**ADP-ribosylation factor-binding protein GGA3 isoform X2 (Gga3) in Mesocricetus auratus**

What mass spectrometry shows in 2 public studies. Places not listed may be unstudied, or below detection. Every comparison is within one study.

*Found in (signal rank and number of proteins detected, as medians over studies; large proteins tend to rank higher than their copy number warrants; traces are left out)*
- inferior colliculus [#2900 of 5000 (1 study)]
- BHK-21 cells [#3700 of 7000 (1 study)]

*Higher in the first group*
- 4 °C cold exposure vs 37 °C, in hamster BHK-21 fibroblast cells: 1.3x (n=4)